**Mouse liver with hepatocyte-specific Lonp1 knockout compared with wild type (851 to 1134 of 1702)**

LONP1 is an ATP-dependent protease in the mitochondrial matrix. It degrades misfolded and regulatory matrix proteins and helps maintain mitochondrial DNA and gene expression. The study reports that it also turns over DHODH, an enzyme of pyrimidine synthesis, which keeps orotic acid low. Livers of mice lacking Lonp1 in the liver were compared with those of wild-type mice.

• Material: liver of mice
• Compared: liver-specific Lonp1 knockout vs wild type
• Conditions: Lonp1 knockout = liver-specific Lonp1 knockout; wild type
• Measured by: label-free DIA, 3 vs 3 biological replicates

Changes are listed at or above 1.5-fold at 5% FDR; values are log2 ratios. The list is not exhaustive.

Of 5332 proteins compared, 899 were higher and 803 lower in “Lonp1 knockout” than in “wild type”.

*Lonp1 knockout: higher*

| symbol | description | log2 ratio | q |
| --- | --- | --- | --- |
| Slc23a2 | Solute carrier family 23 member 2 | +1.1 | 0.004 |
| Nsun2 | RNA cytosine C(5)-methyltransferase NSUN2 | +1.1 | 0.0002 |
| Ptcd3 | Small ribosomal subunit protein mS39 | +1.1 | 0.0004 |
| Apoo | MICOS complex subunit Mic26 | +1.1 | 0.0003 |
| Fars2 | Phenylalanine--tRNA ligase, mitochondrial | +1.1 | 0.0002 |
| Huwe1 | E3 ubiquitin-protein ligase HUWE1 | +1.1 | 0.0003 |
| Ciapin1 | Anamorsin | +1.1 | 0.0002 |
| Tefm | Transcription elongation factor, mitochondrial | +1.1 | 0.004 |
| Trmu | Mitochondrial tRNA-specific 2-thiouridylase 1 | +1.1 | 0.0009 |
| Tomm5 | Mitochondrial import receptor subunit TOM5 homolog | +1.1 | 0.02 |
| Polr1c | DNA-directed RNA polymerases I and III subunit RPAC1 | +1.1 | 0.0007 |
| Idh3a | Isocitrate dehydrogenase [NAD] subunit alpha, mitochondrial | +1.1 | 0.0007 |
| Cox19 | Cytochrome c oxidase assembly protein COX19 | +1.1 | 0.0003 |
| Mrpl49 | Large ribosomal subunit protein mL49 | +1.1 | 0.0006 |
| Ahsg | Alpha-2-HS-glycoprotein | +1.1 | 0.004 |
| Lpl | Lipoprotein lipase | +1.1 | 0.04 |
| Ppl | Periplakin | +1.1 | 0.001 |
| Gpat3 | Glycerol-3-phosphate acyltransferase 3 | +1.1 | 0.005 |
| Nmnat3 | Nicotinamide/nicotinic acid mononucleotide adenylyltransferase 3 | +1.1 | 0.0002 |
| Pgam5 | Serine/threonine-protein phosphatase PGAM5, mitochondrial | +1.1 | 0.0006 |
| Nars2 | Asparaginyl-tRNA synthetase | +1.1 | 0.0004 |
| Yrdc | Threonylcarbamoyl-AMP synthase | +1.1 | 0.0006 |
| Qtrt1 | Queuine tRNA-ribosyltransferase catalytic subunit 1 | +1.1 | 0.001 |
| Slc25a15 | Mitochondrial ornithine transporter 1 | +1.1 | 0.001 |
| Sdr39u1 | Epimerase family protein SDR39U1 | +1.1 | 0.0004 |
| Nol11 | Nucleolar protein 11 | +1.1 | 0.002 |
| Wdr77 | Methylosome protein WDR77 | +1.1 | 0.0003 |
| Rpf2 | Ribosome production factor 2 homolog | +1.1 | 0.01 |
| Lrpprc | Leucine-rich PPR motif-containing protein, mitochondrial | +1.1 | 0.001 |
| Mgme1 | Mitochondrial genome maintenance exonuclease 1 | +1.1 | 0.006 |
| Plin2 | Perilipin-2 | +1.1 | 0.03 |
| Grsf1 | G-rich sequence factor 1 | +1.1 | 0.0007 |
| Tom1l1 | TOM1-like protein 1 | +1.1 | 0.001 |
| Thumpd1 | THUMP domain-containing protein 1 | +1.1 | 0.0004 |
| Stk39 | STE20/SPS1-related proline-alanine-rich protein kinase | +1.1 | 0.0007 |
| Acnat2 | Acyl-coenzyme A amino acid N-acyltransferase 2 | +1.1 | 0.0009 |
| Cebpz | CCAAT/enhancer-binding protein zeta | +1.1 | 0.0003 |
| Nop9 | Nucleolar protein 9 | +1.1 | 0.0005 |
| Pdhb | Pyruvate dehydrogenase E1 component subunit beta, mitochondrial | +1.1 | 0.0006 |
| Tomm40l | Mitochondrial import receptor subunit TOM40B | +1.1 | 0.02 |
| Slc25a12 | Electrogenic aspartate/glutamate antiporter SLC25A12, mitochondrial | +1.1 | 0.0002 |
| Rrp9 | U3 small nucleolar RNA-interacting protein 2 | +1.1 | 0.0004 |
| Rexo4 | RNA exonuclease 4 | +1.1 | 0.006 |
| Smim8 | Small integral membrane protein 8 | +1.1 | 0.0004 |
| Eif6 | Eukaryotic translation initiation factor 6 | +1.1 | 0.0001 |
| Aars2 | Alanine--tRNA ligase, mitochondrial | +1.1 | 0.0001 |
| Nob1 | RNA-binding protein NOB1 | +1.1 | 0.0007 |
| Ddx27 | Probable ATP-dependent RNA helicase DDX27 | +1.1 | 0.0006 |
| Mrpl42 | Large ribosomal subunit protein mL42 | +1.1 | 0.0006 |
| Crym | Ketimine reductase mu-crystallin | +1.1 | 0.04 |
| TCAIM | T-cell activation inhibitor, mitochondrial | +1.1 | 0.003 |
| Dhrs13 | Dehydrogenase/reductase SDR family member 13 | +1.0 | 0.001 |
| Atpaf2 | ATP synthase mitochondrial F1 complex assembly factor 2 | +1.0 | 0.004 |
| Surf6 | Surfeit locus protein 6 | +1.0 | 0.01 |
| Timm29 | Mitochondrial import inner membrane translocase subunit Tim29 | +1.0 | 0.002 |
| Sdad1 | Protein SDA1 homolog | +1.0 | 0.003 |
| Tamm41 | Phosphatidate cytidylyltransferase, mitochondrial | +1.0 | 0.01 |
| Trmt5 | tRNA (guanine(37)-N(1))-methyltransferase | +1.0 | 0.0003 |
| Znf622 | Cytoplasmic 60S subunit biogenesis factor ZNF622 | +1.0 | 0.0004 |
| Ebna1bp2 | Probable rRNA-processing protein EBP2 | +1.0 | 0.0004 |
| Pusl1 | tRNA pseudouridine synthase-like 1 | +1.0 | 0.002 |
| RO60 | RNA-binding protein Ro60 | +1.0 | 0.003 |
| Cpox | Oxygen-dependent coproporphyrinogen-III oxidase, mitochondrial | +1.0 | 0.005 |
| Dohh | Deoxyhypusine hydroxylase | +1.0 | 0.0005 |
| Dnttip2 | Deoxynucleotidyltransferase terminal-interacting protein 2 | +1.0 | 0.006 |
| Timm13 | Mitochondrial import inner membrane translocase subunit Tim13 | +1.0 | 0.0006 |
| Ikbkg | NF-kappa-B essential modulator | +1.0 | 0.01 |
| Rrp8 | Ribosomal RNA-processing protein 8 | +1.0 | 0.03 |
| Uprt | Uracil phosphoribosyltransferase homolog | +1.0 | 0.007 |
| Tfb1m | Dimethyladenosine transferase 1, mitochondrial | +1.0 | 0.002 |
| Hccs | Holocytochrome c-type synthase | +1.0 | 0.01 |
| Clpb | Mitochondrial disaggregase | +1.0 | 0.0002 |
| P10404 | MLV-related proviral Env polyprotein | +1.0 | 0.03 |
| Pfkfb2 | 6-phosphofructo-2-kinase/fructose-2,6-bisphosphatase 2 | +1.0 | 0.006 |
| Top1mt | DNA topoisomerase I, mitochondrial | +1.0 | 0.004 |
| Phykpl | 5-phosphohydroxy-L-lysine phospho-lyase | +1.0 | 0.0006 |
| Supv3l1 | ATP-dependent RNA helicase SUPV3L1, mitochondrial | +1.0 | 0.0007 |
| Fhit | Bis(5'-adenosyl)-triphosphatase | +1.0 | 0.007 |
| Ugdh | UDP-glucose 6-dehydrogenase | +1.0 | 0.002 |
| Esf1 | ESF1 homolog | +1.0 | 0.01 |
| Ipo4 | Importin-4 | +1.0 | 0.0006 |
| Mcu | Calcium uniporter protein, mitochondrial | +1.0 | 0.0004 |
| Pbdc1 | Protein PBDC1 | +1.0 | 0.009 |
| Alg3 | Dol-P-Man:Man(5)GlcNAc(2)-PP-Dol alpha-1,3-mannosyltransferase | +1.0 | 0.03 |
| Wdr4 | tRNA (guanine-N(7)-)-methyltransferase non-catalytic subunit WDR4 | +1.0 | 0.004 |
| Pdlim7 | PDZ and LIM domain protein 7 | +1.0 | 0.01 |
| Chchd2 | Coiled-coil-helix-coiled-coil-helix domain-containing protein 2 | +1.0 | 0.002 |
| Mpo | Myeloperoxidase | +1.0 | 0.02 |
| Snx8 | Sorting nexin-8 | +1.0 | 0.001 |
| Polr1b | DNA-directed RNA polymerase I subunit RPA2 | +1.0 | 0.02 |
| Igf2r | Cation-independent mannose-6-phosphate receptor | +1.0 | 0.005 |
| Ppif | Peptidyl-prolyl cis-trans isomerase F, mitochondrial | +1.0 | 0.006 |
| Gtpbp4 | GTP-binding protein 4 | +1.0 | 0.0006 |
| Atp6v1d | V-type proton ATPase subunit D | +1.0 | 0.0002 |
| Mcm5 | DNA replication licensing factor MCM5 | +1.0 | 0.02 |
| Ggct | Gamma-glutamylcyclotransferase | +1.0 | 0.002 |
| Mrps5 | Small ribosomal subunit protein uS5m | +1.0 | 0.003 |
| Nudt8 | Mitochondrial coenzyme A diphosphatase NUDT8 | +1.0 | 0.001 |
| Dcaf13 | DDB1- and CUL4-associated factor 13 | +1.0 | 0.003 |
| Slc25a28 | Mitoferrin-2 | +1.0 | 0.006 |
| Thop1 | Thimet oligopeptidase | +1.0 | 0.0002 |
| Tgoln1 | Trans-Golgi network integral membrane protein 1 | +1.0 | 0.007 |
| Rbpms | RNA-binding protein with multiple splicing | +1.0 | 0.02 |
| Atp6v1a | V-type proton ATPase catalytic subunit A | +1.0 | 0.0004 |
| Tmem192 | Transmembrane protein 192 | +1.0 | 0.0006 |
| Htra2 | Serine protease HTRA2, mitochondrial | +1.0 | 0.0004 |
| Sult1c2 | Sulfotransferase 1C2 | +1.0 | 0.002 |
| Timm10 | Mitochondrial import inner membrane translocase subunit Tim10 | +1.0 | 0.0008 |
| Rbm45 | RNA-binding protein 45 | +1.0 | 0.02 |
| Rsl24d1 | Probable ribosome biogenesis protein RLP24 | +1.0 | 0.009 |
| Galnt7 | N-acetylgalactosaminyltransferase 7 | +1.0 | 0.01 |
| Neu1 | Sialidase-1 | +1.0 | 0.005 |
| Slx9 | Ribosome biogenesis protein SLX9 homolog | +1.0 | 0.004 |
| Iba57 | Iron-sulfur cluster assembly factor IBA57, mitochondrial | +1.0 | 0.0003 |
| Mrpl4 | Large ribosomal subunit protein uL4m | +1.0 | 0.0005 |
| Ndufaf5 | Arginine-hydroxylase NDUFAF5, mitochondrial | +1.0 | 0.001 |
| Mpp1 | 55 kDa erythrocyte membrane protein | +1.0 | 0.0005 |
| Dis3 | Exosome complex exonuclease RRP44 | +1.0 | 0.0006 |
| Mrpl44 | Large ribosomal subunit protein mL44 | +1.0 | 0.0004 |
| Nudt13 | NAD(P)H pyrophosphatase NUDT13, mitochondrial | +1.0 | 0.002 |
| Dhps | Deoxyhypusine synthase | +1.0 | 0.05 |
| Nop58 | Nucleolar protein 58 | +1.0 | 0.0002 |
| Uri1 | Unconventional prefoldin RPB5 interactor | +1.0 | 0.02 |
| Anxa1 | Annexin A1 | +1.0 | 0.001 |
| Mrrf | Ribosome-recycling factor, mitochondrial | +1.0 | 0.0007 |
| Dars2 | Aspartate--tRNA ligase, mitochondrial | +1.0 | 0.001 |
| Grwd1 | Glutamate-rich WD repeat-containing protein 1 | +1.0 | 0.002 |
| Vat1 | Synaptic vesicle membrane protein VAT-1 homolog | +1.0 | 0.004 |
| Tcea1 | Transcription elongation factor A protein 1 | +1.0 | 0.001 |
| Mrpl32 | Large ribosomal subunit protein bL32m | +1.0 | 0.002 |
| Nudt9 | ADP-ribose pyrophosphatase, mitochondrial | +1.0 | 0.001 |
| Tsku | Tsukushi | +0.9 | 0.01 |
| Lamtor3 | Ragulator complex protein LAMTOR3 | +0.9 | 0.002 |
| Rcl1 | RNA 3'-terminal phosphate cyclase-like protein | +0.9 | 0.0008 |
| Ccdc127 | Coiled-coil domain-containing protein 127 | +0.9 | 0.004 |
| Mrps12 | Small ribosomal subunit protein uS12m | +0.9 | 0.004 |
| Cstb | Cystatin-B | +0.9 | 0.01 |
| Pus7 | Pseudouridylate synthase 7 homolog | +0.9 | 0.003 |
| Nedd4 | E3 ubiquitin-protein ligase NEDD4 | +0.9 | 0.001 |
| Dnajc28 | DnaJ homolog subfamily C member 28 | +0.9 | 0.01 |
| Mak16 | Protein MAK16 homolog | +0.9 | 0.008 |
| Ank3 | Ankyrin-3 | +0.9 | 0.0007 |

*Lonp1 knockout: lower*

| gene name | protein name | log2 ratio | q |
| --- | --- | --- | --- |
| Tnfaip1 | BTB/POZ domain-containing adapter for CUL3-mediated RhoA degradation protein 2 | -1.0 | 0.04 |
| Ganab | Neutral alpha-glucosidase AB | -1.0 | 0.0002 |
| Q9CYS6 | Uncharacterized protein C2orf72 homolog | -1.0 | 0.001 |
| Scarb1 | Scavenger receptor class B member 1 | -1.0 | 0.006 |
| Arhgef16 | Rho guanine nucleotide exchange factor 16 | -1.0 | 0.02 |
| Ldha | L-lactate dehydrogenase A chain | -1.0 | 0.0004 |
| Gstz1 | Maleylacetoacetate isomerase | -1.0 | 0.003 |
| Ndufb5 | NADH dehydrogenase [ubiquinone] 1 beta subcomplex subunit 5, mitochondrial | -1.0 | 0.001 |
| Th | Tyrosine 3-monooxygenase | -1.0 | 0.001 |
| Pdia6 | Protein disulfide-isomerase A6 | -1.0 | 0.0004 |
| Nfia | Nuclear factor 1 A-type | -1.0 | 0.002 |
| Rbbp9 | Serine hydrolase RBBP9 | -1.0 | 0.002 |
| Acad11 | Acyl-CoA dehydrogenase family member 11 | -1.0 | 0.0009 |
| Prdx4 | Peroxiredoxin-4 | -1.0 | 0.002 |
| Sc5d | Lathosterol oxidase | -1.0 | 0.001 |
| Mgat2 | Alpha-1,6-mannosyl-glycoprotein 2-beta-N-acetylglucosaminyltransferase | -1.0 | 0.001 |
| Oard1 | ADP-ribose glycohydrolase OARD1 | -1.0 | 0.002 |
| Cdk13 | Cyclin-dependent kinase 13 | -1.0 | 0.01 |
| Cnpy2 | Protein canopy homolog 2 | -1.0 | 0.003 |
| Ttc7b | Tetratricopeptide repeat protein 7B | -1.0 | 0.008 |
| Zhx3 | Zinc fingers and homeoboxes protein 3 | -1.0 | 0.005 |
| Tmem150a | Transmembrane protein 150A | -1.0 | 0.03 |
| Qprt | Nicotinate-nucleotide pyrophosphorylase [carboxylating] | -0.9 | 0.0005 |
| Hsd17b11 | Estradiol 17-beta-dehydrogenase 11 | -0.9 | 0.0008 |
| Mgll | Monoglyceride lipase | -0.9 | 0.01 |
| Azgp1 | Zinc-alpha-2-glycoprotein | -0.9 | 0.003 |
| Plcg1 | 1-phosphatidylinositol 4,5-bisphosphate phosphodiesterase gamma-1 | -0.9 | 0.0009 |
| Lpgat1 | Acyl-CoA:lysophosphatidylglycerol acyltransferase 1 | -0.9 | 0.0008 |
| Ndufb6 | NADH dehydrogenase [ubiquinone] 1 beta subcomplex subunit 6 | -0.9 | 0.01 |
| F9 | Coagulation factor IX | -0.9 | 0.01 |
| Cyp3a13 | Cytochrome P450 3A13 | -0.9 | 0.0008 |
| Pdzk1 | Na(+)/H(+) exchange regulatory cofactor NHE-RF3 | -0.9 | 0.0008 |
| Fam234a | Protein FAM234A | -0.9 | 0.0004 |
| Stk38l | Serine/threonine-protein kinase 38-like | -0.9 | 0.01 |
| Map2k3 | Dual specificity mitogen-activated protein kinase kinase 3 | -0.9 | 0.003 |
| Ankmy2 | Ankyrin repeat and MYND domain-containing protein 2 | -0.9 | 0.03 |
| Tmem38b | Trimeric intracellular cation channel type B | -0.9 | 0.0008 |
| Bbox1 | Gamma-butyrobetaine dioxygenase | -0.9 | 0.005 |
| Rnf181 | E3 ubiquitin-protein ligase RNF181 | -0.9 | 0.006 |
| Fah | Fumarylacetoacetase | -0.9 | 0.009 |
| Hyou1 | Hypoxia up-regulated protein 1 | -0.9 | 0.0003 |
| Dhrs7 | Dehydrogenase/reductase SDR family member 7 | -0.9 | 0.0005 |
| Sema4a | Semaphorin-4A | -0.9 | 0.005 |
| Bnip3 | BCL2/adenovirus E1B 19 kDa protein-interacting protein 3 | -0.9 | 0.006 |
| A1cf | APOBEC1 complementation factor | -0.9 | 0.0004 |
| Apoa5 | Apolipoprotein A-V | -0.9 | 0.002 |
| Apoh | Beta-2-glycoprotein 1 | -0.9 | 0.0005 |
| Gne | Bifunctional UDP-N-acetylglucosamine 2-epimerase/N-acetylmannosamine kinase | -0.9 | 0.0006 |
| Spcs2 | Signal peptidase complex subunit 2 | -0.9 | 0.0004 |
| Adh5 | Alcohol dehydrogenase class-3 | -0.9 | 0.0008 |
| Sar1b | Small COPII coat GTPase SAR1B | -0.9 | 0.0006 |
| Col1a2 | Collagen alpha-2(I) chain | -0.9 | 0.03 |
| Trim14 | Tripartite motif-containing protein 14 | -0.9 | 0.005 |
| Pon1 | Serum paraoxonase/arylesterase 1 | -0.9 | 0.01 |
| Mitd1 | MIT domain-containing protein 1 | -0.9 | 0.05 |
| Nostrin | Nostrin | -0.9 | 0.02 |
| Scrn3 | Secernin-3 | -0.9 | 0.0006 |
| Ndufb10 | NADH dehydrogenase [ubiquinone] 1 beta subcomplex subunit 10 | -0.9 | 0.001 |
| Canx | Calnexin | -0.9 | 0.0007 |
| Phyh | Phytanoyl-CoA dioxygenase, peroxisomal | -0.9 | 0.002 |
| Cyp2e1 | Cytochrome P450 2E1 | -0.9 | 0.003 |
| Gls2 | Glutaminase liver isoform, mitochondrial | -0.9 | 0.05 |
| Sema4g | Semaphorin-4G | -0.9 | 0.002 |
| Bche | Cholinesterase | -0.9 | 0.003 |
| Tango6 | Transport and Golgi organization protein 6 homolog | -0.9 | 0.02 |
| Steap3 | Metalloreductase STEAP3 | -0.9 | 0.002 |
| Ncald | Neurocalcin-delta | -0.9 | 0.02 |
| Prox1 | Prospero homeobox protein 1 | -0.9 | 0.02 |
| Dhfr | Dihydrofolate reductase | -0.9 | 0.001 |
| Cd82 | CD82 antigen | -0.9 | 0.0007 |
| Ifit3 | Interferon-induced protein with tetratricopeptide repeats 3 | -0.9 | 0.01 |
| Pxmp4 | Peroxisomal membrane protein 4 | -0.9 | 0.0008 |
| Ormdl3 | ORM1-like protein 3 | -0.9 | 0.003 |
| Ugt1a1 | UDP-glucuronosyltransferase 1A1 | -0.9 | 0.01 |
| Reep6 | Receptor expression-enhancing protein 6 | -0.9 | 0.01 |
| Ppef2 | Serine/threonine-protein phosphatase with EF-hands 2 | -0.9 | 0.006 |
| Gpr155 | Lysosomal cholesterol signaling protein | -0.9 | 0.0007 |
| Pon2 | Serum paraoxonase/arylesterase 2 | -0.9 | 0.003 |
| Wrnip1 | ATPase WRNIP1 | -0.9 | 0.004 |
| Gsdmd | Gasdermin-D | -0.9 | 0.0009 |
| Slc23a1 | Solute carrier family 23 member 1 | -0.9 | 0.002 |
| Erp44 | Endoplasmic reticulum resident protein 44 | -0.9 | 0.0006 |
| Ei24 | Etoposide-induced protein 2.4 | -0.9 | 0.0004 |
| Grk5 | G protein-coupled receptor kinase 5 | -0.9 | 0.01 |
| Hsp90b1 | Endoplasmin | -0.9 | 0.001 |
| Vtn | Vitronectin | -0.9 | 0.0009 |
| Slc22a27 | Solute carrier family 22 member 27 | -0.9 | 0.004 |
| Samd9l | Sterile alpha motif domain-containing protein 9-like | -0.9 | 0.04 |
| Epn1 | Epsin-1 | -0.9 | 0.003 |
| Fam107b | Protein FAM107B | -0.9 | 0.004 |
| Kalrn | Kalirin | -0.9 | 0.02 |
| Slc27a1 | Long-chain fatty acid transport protein 1 | -0.9 | 0.04 |
| Rnf135 | E3 ubiquitin-protein ligase RNF135 | -0.9 | 0.02 |
| Etnk2 | Ethanolamine kinase 2 | -0.9 | 0.001 |
| Serpinb1a | Leukocyte elastase inhibitor A | -0.9 | 0.01 |
| Eif2ak2 | Interferon-induced, double-stranded RNA-activated protein kinase | -0.9 | 0.005 |
| Kif13a | Kinesin-like protein KIF13A | -0.9 | 0.004 |
| Abhd15 | Protein ABHD15 | -0.9 | 0.0008 |
| Slc44a1 | Choline transporter-like protein 1 | -0.9 | 0.01 |
| Nectin1 | Nectin-1 | -0.9 | 0.01 |
| Q5EBG8 | Uncharacterized protein C1orf50 homolog | -0.9 | 0.003 |
| Tnks1bp1 | 182 kDa tankyrase-1-binding protein | -0.9 | 0.002 |
| Sh3bp2 | SH3 domain-binding protein 2 | -0.9 | 0.01 |
| Mib1 | E3 ubiquitin-protein ligase MIB1 | -0.9 | 0.0004 |
| Mapre3 | Microtubule-associated protein RP/EB family member 3 | -0.9 | 0.02 |
| Mbl2 | Mannose-binding protein C | -0.9 | 0.03 |
| Sec16b | Protein transport protein Sec16B | -0.9 | 0.0004 |
| Acaa1a | 3-ketoacyl-CoA thiolase A, peroxisomal | -0.8 | 0.01 |
| Arsb | Arylsulfatase B | -0.8 | 0.001 |
| Clcc1 | Chloride channel CLIC-like protein 1 | -0.8 | 0.007 |
| Fggy | FGGY carbohydrate kinase domain-containing protein | -0.8 | 0.0004 |
| Zfyve1 | Zinc finger FYVE domain-containing protein 1 | -0.8 | 0.005 |
| Ldhd | Probable D-lactate dehydrogenase, mitochondrial | -0.8 | 0.0006 |
| Aldh9a1 | 4-trimethylaminobutyraldehyde dehydrogenase | -0.8 | 0.003 |
| Vasn | Vasorin | -0.8 | 0.03 |
| Fmo5 | Flavin-containing monooxygenase 5 | -0.8 | 0.002 |
| Nanp | N-acylneuraminate-9-phosphatase | -0.8 | 0.007 |
| Fgb | Fibrinogen beta chain | -0.8 | 0.004 |
| Acad8 | Isobutyryl-CoA dehydrogenase, mitochondrial | -0.8 | 0.007 |
| Pex11b | Peroxisomal membrane protein 11B | -0.8 | 0.0008 |
| Pfkfb1 | 6-phosphofructo-2-kinase/fructose-2,6-bisphosphatase 1 | -0.8 | 0.001 |
| Galm | Galactose mutarotase | -0.8 | 0.0006 |
| Arhgap35 | Rho GTPase-activating protein 35 | -0.8 | 0.002 |
| Iqsec1 | IQ motif and SEC7 domain-containing protein 1 | -0.8 | 0.02 |
| Als2 | Alsin | -0.8 | 0.002 |
| C1ra | Complement C1r-A subcomponent | -0.8 | 0.005 |
| Apeh | Acylamino-acid-releasing enzyme | -0.8 | 0.002 |
| Akap8l | A-kinase anchor protein 8-like | -0.8 | 0.002 |
| Akt2 | RAC-beta serine/threonine-protein kinase | -0.8 | 0.001 |
| Gpcpd1 | Glycerophosphocholine phosphodiesterase GPCPD1 | -0.8 | 0.001 |
| Ppp6r2 | Serine/threonine-protein phosphatase 6 regulatory subunit 2 | -0.8 | 0.03 |
| Itch | E3 ubiquitin-protein ligase Itchy | -0.8 | 0.004 |
| Uap1 | UDP-N-acetylhexosamine pyrophosphorylase | -0.8 | 0.02 |
| Nfic | Nuclear factor 1 C-type | -0.8 | 0.008 |
| Ccdc25 | Coiled-coil domain-containing protein 25 | -0.8 | 0.001 |
| Prkra | Interferon-inducible double-stranded RNA-dependent protein kinase activator A | -0.8 | 0.0007 |
| Atp5mk | ATP synthase F(0) complex subunit k, mitochondrial | -0.8 | 0.005 |
| Lipt2 | Octanoyl-[acyl-carrier-protein]:protein N-octanoyltransferase LIPT2, mitochondrial | -0.8 | 0.004 |
| Trim65 | E3 ubiquitin-protein ligase TRIM65 | -0.8 | 0.04 |
| Cox7a2 | Cytochrome c oxidase subunit 7A2, mitochondrial | -0.8 | 0.001 |
| Man1a1 | Mannosyl-oligosaccharide 1,2-alpha-mannosidase IA | -0.8 | 0.003 |
| Cyp4f3 | Cytochrome P450 4F3 | -0.8 | 0.002 |